== Staphylococcus aureus D-alanine aminotransferase (dat) ==

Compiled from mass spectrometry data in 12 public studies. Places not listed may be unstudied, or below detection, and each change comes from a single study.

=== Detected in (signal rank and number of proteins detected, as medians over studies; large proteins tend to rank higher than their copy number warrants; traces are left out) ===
  cultured cells  no. 240 of 1300 (11 studies, middle half 210 to 310)

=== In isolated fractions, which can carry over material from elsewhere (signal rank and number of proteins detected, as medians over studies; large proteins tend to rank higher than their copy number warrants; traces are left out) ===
  cultured cells, culture medium  no. 360 of 1400 (1 study)

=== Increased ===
  Staphylococcus aureus USA300 Lac (JE2) cells | 6 µM L15 (5 h) vs DMSO | 2.1-fold (n=4)
  Staphylococcus aureus USA300 JE2 cultures in BHI broth | cefazolin (16 µg/mL) vs untreated | 1.6-fold (n=3)
  Staphylococcus aureus JE2 (MRSA) cultures grown on agar | growth on bovine serum vs growth on BHI | 2.4-fold (n=5)

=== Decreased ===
  secreted proteins from Staphylococcus aureus USA300 LAC cultures grown in TSB | 6 h vs 3 h of growth | 1.8-fold (n=4)
  secreted proteins from Staphylococcus aureus USA300 LAC cultures grown in TSB | 16 h vs 3 h of growth | 1.9-fold (n=4)
  culture supernatant (secretome) of methicillin-resistant Staphylococcus aureus MRSA-1369 grown in chemically defined medium | SS1045B (0.5 uM, 18 h) vs DMSO vehicle | 1.5-fold (n=3)
  Staphylococcus aureus JE2 (MRSA) cultures grown on agar | growth in milk vs growth on bovine serum | 3-fold (n=5)